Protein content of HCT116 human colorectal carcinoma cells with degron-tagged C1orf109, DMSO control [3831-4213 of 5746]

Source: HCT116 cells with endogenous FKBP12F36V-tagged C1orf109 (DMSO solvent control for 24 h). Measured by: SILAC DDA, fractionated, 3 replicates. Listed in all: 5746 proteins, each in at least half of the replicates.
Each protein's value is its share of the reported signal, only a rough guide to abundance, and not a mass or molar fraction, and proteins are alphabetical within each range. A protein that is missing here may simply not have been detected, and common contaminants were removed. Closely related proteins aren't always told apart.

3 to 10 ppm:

| Gene | Accession |
| --- | --- |
| AARS2 | Q5JTZ9 |
| ABI2 | Q9NYB9 |
| ABRACL | Q9P1F3 |
| ACBD5 | Q5T8D3 |
| ACOT11 | Q8WXI4 |
| ACTR10 | Q9NZ32 |
| ADAM9 | Q13443 |
| ADO | Q96SZ5 |
| AFG2A | Q8NB90 |
| AGTRAP | Q6RW13 |
| AIDA | Q96BJ3 |
| AKAP1 | Q92667 |
| AKAP17A | Q02040 |
| AKT1 | P31749 |
| ALAS1 | P13196 |
| ALDH5A1 | P51649 |
| ALG11 | Q2TAA5 |
| ALG2 | Q9H553 |
| ALKBH5 | Q6P6C2 |
| ARHGAP10 | A1A4S6 |
| ARIH2 | O95376 |
| ARL2 | P36404 |
| ARRB1 | P49407 |
| ARVCF | O00192 |
| ASAP1 | Q9ULH1 |
| ATAD2 | Q6PL18 |
| ATG4B | Q9Y4P1 |
| ATG7 | O95352 |
| ATG9A | Q7Z3C6 |
| ATRIP | Q8WXE1 |
| B4GALT1 | P15291 |
| BABAM1 | Q9NWV8 |
| BAG4 | O95429 |
| BCKDHA | P12694 |
| BICD2 | Q8TD16 |
| BRD3 | Q15059 |
| BSDC1 | Q9NW68 |
| BSPRY | Q5W0U4 |
| C19orf25 | Q9UFG5 |
| C1orf52 | Q8N6N3 |
| C2orf49 | Q9BVC5 |
| C5orf24 | Q7Z6I8 |
| CAAP1 | Q9H8G2 |
| CACUL1 | Q86Y37 |
| CADM4 | Q8NFZ8 |
| CALCOCO2 | Q13137 |
| CAMLG | P49069 |
| CASC3 | O15234 |
| CBX6 | O95503 |
| CC2D1A | Q6P1N0 |
| CCDC186 | Q7Z3E2 |
| CCDC50 | Q8IVM0 |
| CCNB1 | P14635 |
| CCZ1B/CCZ1 | P86790 |
| CDKN2AIPNL | Q96HQ2 |
| CEMIP2 | Q9UHN6 |
| CENPF | P49454 |
| CENPV | Q7Z7K6 |
| CEP131 | Q9UPN4 |
| CERT1 | Q9Y5P4 |
| CGGBP1 | Q9UFW8 |
| CHEK2 | O96017 |
| CHLSN | Q9BRJ6 |
| CHMP3 | Q9Y3E7 |
| CIAO2A | Q9H5X1 |
| CIP2A | Q8TCG1 |
| CKAP2 | Q8WWK9 |
| CLP1 | Q92989 |
| CNOT11 | Q9UKZ1 |
| COA6 | Q5JTJ3 |
| COG8 | Q96MW5 |
| COQ3 | Q9NZJ6 |
| CPVL | Q9H3G5 |
| CSTF2T | Q9H0L4 |
| CTDSPL2 | Q05D32 |
| CTSL | P07711 |
| CTU1 | Q7Z7A3 |
| CWC27 | Q6UX04 |
| CYB5R2 | Q6BCY4 |
| CYFIP2 | Q96F07 |
| DDA1 | Q9BW61 |
| DENND4C | Q5VZ89 |
| DHRS7B | Q6IAN0 |
| DHX40 | Q8IX18 |
| DMAP1 | Q9NPF5 |
| DMD | P11532 |
| DNAJB4 | Q9UDY4 |
| DPH2 | Q9BQC3 |
| DPM3 | Q9P2X0 |
| DSC2 | Q02487 |
| DSCC1 | Q9BVC3 |
| DTNBP1 | Q96EV8 |
| DUS3L | Q96G46 |
| ECSIT | Q9BQ95 |
| EED | O75530 |
| EEFSEC | P57772 |
| EGLN1 | Q9GZT9 |
| EHD2 | Q9NZN4 |
| EHMT1 | Q9H9B1 |
| EIF2AK4 | Q9P2K8 |
| ELMO2 | Q96JJ3 |
| EPHX2 | P34913 |
| ERCC3 | P19447 |
| ERI3 | O43414 |
| EXOC5 | O00471 |
| EXOC6B | Q9Y2D4 |
| EYA3 | Q99504 |
| F2RL1 | P55085 |
| FAM210A | Q96ND0 |
| FAM91A1 | Q658Y4 |
| FHL1 | Q13642 |
| FHL3 | Q13643 |
| FMNL2 | Q96PY5 |
| FNBP4 | Q8N3X1 |
| FNDC3B | Q53EP0 |
| FOSL1 | P15407 |
| FOXRED1 | Q96CU9 |
| FSAF1 | Q8NDD1 |
| GABARAPL2 | P60520 |
| GABPA | Q06546 |
| GALM | Q96C23 |
| GALNS | P34059 |
| GCDH | Q92947 |
| GEMIN7 | Q9H840 |
| GINS3 | Q9BRX5 |
| GLYR1 | Q49A26 |
| GMPR | P36959 |
| GNAI1 | P63096 |
| GNE | Q9Y223 |
| GNPDA2 | Q8TDQ7 |
| GOLPH3L | Q9H4A5 |
| GPATCH8 | Q9UKJ3 |
| GPR89B/GPR89A | P0CG08 |
| GYS1 | P13807 |
| H1-4/H1-3 | P10412 |
| HAUS1 | Q96CS2 |
| HAUS6 | Q7Z4H7 |
| HDAC6 | Q9UBN7 |
| HEATR6 | Q6AI08 |
| HELZ2 | Q9BYK8 |
| HGFAC | Q04756 |
| HOMER1 | Q86YM7 |
| HOMER3 | Q9NSC5 |
| HPS6 | Q86YV9 |
| HS2ST1 | Q7LGA3 |
| HSPE1-MOB4 | S4R3N1 |
| IAH1 | Q2TAA2 |
| IGSF3 | O75054 |
| INPP1 | P49441 |
| INTS14 | Q96SY0 |
| INTS9 | Q9NV88 |
| IPO8 | O15397 |
| IRF2BP1 | Q8IU81 |
| IRS1 | P35568 |
| ISCA1 | Q9BUE6 |
| ISY1 | Q9ULR0 |
| KDSR | Q06136 |
| KHDRBS3 | O75525 |
| KRT20 | P35900 |
| LAMTOR3 | Q9UHA4 |
| LGALSL | Q3ZCW2 |
| LIG1 | P18858 |
| LNPEP | Q9UIQ6 |
| LPCAT2 | Q7L5N7 |
| LPCAT3 | Q6P1A2 |
| LRATD2 | Q96KN1 |
| LRCH3 | Q96II8 |
| LRRC42 | Q9Y546 |
| LYRM2 | Q9NU23 |
| LYRM4 | Q9HD34 |
| MACROD1 | Q9BQ69 |
| MAEA | Q7L5Y9 |
| MAFF | Q9ULX9 |
| MAGEE2 | Q8TD90 |
| MAN1B1 | Q9UKM7 |
| MAP3K7 | O43318 |
| MAP4K5 | Q9Y4K4 |
| MAP7D3 | Q8IWC1 |
| MBP | P02686 |
| MCCC1 | Q96RQ3 |
| MEAK7 | Q6P9B6 |
| MED13L | Q71F56 |
| MED14 | O60244 |
| MED27 | Q6P2C8 |
| MED28 | Q9H204 |
| METTL1 | Q9UBP6 |
| METTL2A | Q96IZ6 |
| MFN2 | O95140 |
| MGST1 | P10620 |
| MICU1 | Q9BPX6 |
| MIS12 | Q9H081 |
| MKRN2 | Q9H000 |
| MLF2 | Q15773 |
| MMP24OS | A0A0U1RRL7 |
| MORC2 | Q9Y6X9 |
| MORC3 | Q14149 |
| MORF4L2 | Q15014 |
| MOSPD1 | Q9UJG1 |
| MPHOSPH8 | Q99549 |
| MRI1 | Q9BV20 |
| MRPL33 | O75394 |
| MSTO1 | Q9BUK6 |
| MT-ND5 | P03915 |
| MTARC1 | Q5VT66 |
| MTFMT | Q96DP5 |
| MTG1 | Q9BT17 |
| MTIF3 | Q9H2K0 |
| MVB12A | Q96EY5 |
| NAA35 | Q5VZE5 |
| NACC1 | Q96RE7 |
| NADK2 | Q4G0N4 |
| NAF1 | Q96HR8 |
| NARS2 | Q96I59 |
| NAXD | Q8IW45 |
| NCAPD3 | P42695 |
| NECAP1 | Q8NC96 |
| NEU1 | Q99519 |
| NGRN | Q9NPE2 |
| NHSL1 | Q5SYE7 |
| NKTR | P30414 |
| NMRAL1 | Q9HBL8 |
| NOL9 | Q5SY16 |
| NQO2 | P16083 |
| NRAS | P01111 |
| NSMCE1 | Q8WV22 |
| NT5C | Q8TCD5 |
| NUB1 | Q9Y5A7 |
| NUDT12 | Q9BQG2 |
| OARD1 | Q9Y530 |
| ORC5 | O43913 |
| OSGEPL1 | Q9H4B0 |
| OVCA2 | Q8WZ82 |
| OXLD1 | Q5BKU9 |
| P3H3 | Q8IVL6 |
| PBRM1 | Q86U86 |
| PET100 | P0DJ07 |
| PHACTR4 | Q8IZ21 |
| PHAX | Q9H814 |
| PHKA1 | P46020 |
| PIGT | Q969N2 |
| PIK3R2 | O00459 |
| PIK3R4 | Q99570 |
| PKIB | Q9C010 |
| PLEKHA1 | Q9HB21 |
| PLIN2 | Q99541 |
| PLK1 | P53350 |
| PNPLA2 | Q96AD5 |
| POGLUT1 | Q8NBL1 |
| POLD2 | P49005 |
| POLE | Q07864 |
| POLG | P54098 |
| POLR3B | Q9NW08 |
| PPOX | P50336 |
| PRAF2 | O60831 |
| PRAG1 | Q86YV5 |
| PREPL | Q4J6C6 |
| PRKD2 | Q9BZL6 |
| PROSER2 | Q86WR7 |
| PRPF39 | Q86UA1 |
| PSMF1 | Q92530 |
| PSMG3 | Q9BT73 |
| PSMG4 | Q5JS54 |
| PTPN2 | P17706 |
| PTPRE | P23469 |
| PTPRG | P23470 |
| PTRH1 | Q86Y79 |
| PUM2 | Q8TB72 |
| QPCTL | Q9NXS2 |
| QTRT1 | Q9BXR0 |
| RAB3B | P20337 |
| RAB6B | Q9NRW1 |
| RABAC1 | Q9UI14 |
| RABEP1 | Q15276 |
| RABEPK | Q7Z6M1 |
| RABGEF1 | Q9UJ41 |
| RALBP1 | Q15311 |
| RAVER2 | Q9HCJ3 |
| RBFA | Q8N0V3 |
| RBM5 | P52756 |
| RBMX2 | Q9Y388 |
| RCC1L | Q96I51 |
| RFK | Q969G6 |
| RFX1 | P22670 |
| RIC8A | Q9NPQ8 |
| RMND1 | Q9NWS8 |
| RNF126 | Q9BV68 |
| RPP38 | P78345 |
| RPS6KA5 | O75582 |
| RUSF1 | Q96GQ5 |
| SAMD4B | Q5PRF9 |
| SAMD9 | Q5K651 |
| SBF1 | O95248 |
| SEC14L2 | O76054 |
| SEC24D | O94855 |
| SEH1L | Q96EE3 |
| SELENOH | Q8IZQ5 |
| SHARPIN | Q9H0F6 |
| SHROOM2 | Q13796 |
| SIRT1 | Q96EB6 |
| SIX4 | Q9UIU6 |
| SLAIN2 | Q9P270 |
| SLC12A4 | Q9UP95 |
| SLC30A7 | Q8NEW0 |
| SLC30A9 | Q6PML9 |
| SLC35A2 | P78381 |
| SLC35A4 | L0R6Q1 |
| SLC35F6 | Q8N357 |
| SLC4A7 | Q9Y6M7 |
| SLC7A11 | Q9UPY5 |
| SLU7 | O95391 |
| SMC6 | Q96SB8 |
| SNRNP27 | Q8WVK2 |
| SORBS3 | O60504 |
| SP3 | Q02447 |
| SPRYD7 | Q5W111 |
| SPTY2D1 | Q68D10 |
| SQLE | Q14534 |
| SRPK2 | P78362 |
| SS18 | Q15532 |
| STARD3NL | O95772 |
| STBD1 | O95210 |
| STIM2 | Q9P246 |
| STK11IP | Q8N1F8 |
| STRIP1 | Q5VSL9 |
| STX6 | O43752 |
| TACC3 | Q9Y6A5 |
| TAF1/TAF1L | P21675 |
| TAF2 | Q6P1X5 |
| TAP2 | Q03519 |
| TARS2 | Q9BW92 |
| TASOR | Q9UK61 |
| TBC1D9B | Q66K14 |
| TBCC | Q15814 |
| TELO2 | Q9Y4R8 |
| THG1L | Q9NWX6 |
| THOC5 | Q13769 |
| TIA1 | P31483 |
| TIMM17A | Q99595 |
| TIMM23 | O14925 |
| TK1 | P04183 |
| TMBIM6 | P55061 |
| TMCC3 | Q9ULS5 |
| TMED1 | Q13445 |
| TMED8 | Q6PL24 |
| TMEM106B | Q9NUM4 |
| TMEM131 | Q92545 |
| TMEM245 | Q9H330 |
| TNFRSF10A | O00220 |
| TONSL | Q96HA7 |
| TPBG | Q13641 |
| TRADD | Q15628 |
| TRIAP1 | O43715 |
| TRIM21 | P19474 |
| TRIT1 | Q9H3H1 |
| TRMT61B | Q9BVS5 |
| TSEN2 | Q8NCE0 |
| TXNRD2 | Q9NNW7 |
| UBE2E2/UBE2E3 | Q96LR5 |
| UBE2T | Q9NPD8 |
| UBE4B | O95155 |
| UBR7 | Q8N806 |
| UBXN6 | Q9BZV1 |
| ULBP2/RAET1L/RAET1G | Q9BZM5 |
| VANGL1 | Q8TAA9 |
| VIPAS39 | Q9H9C1 |
| VPS11 | Q9H270 |
| VPS13B | Q7Z7G8 |
| VPS16 | Q9H269 |
| VPS45 | Q9NRW7 |
| WDR48 | Q8TAF3 |
| WDR6 | Q9NNW5 |
| WIPF2 | Q8TF74 |
| WIZ | O95785 |
| YJU2 | Q9BW85 |
| ZFAND6 | Q6FIF0 |
| ZFYVE19 | Q96K21 |
| ZGPAT | Q8N5A5 |
| ZMYM4 | Q5VZL5 |
| ZNF148 | Q9UQR1 |
| ZNF280C | Q8ND82 |
| ZNF346 | Q9UL40 |
| ZNF598 | Q86UK7 |
| ZNHIT2 | Q9UHR6 |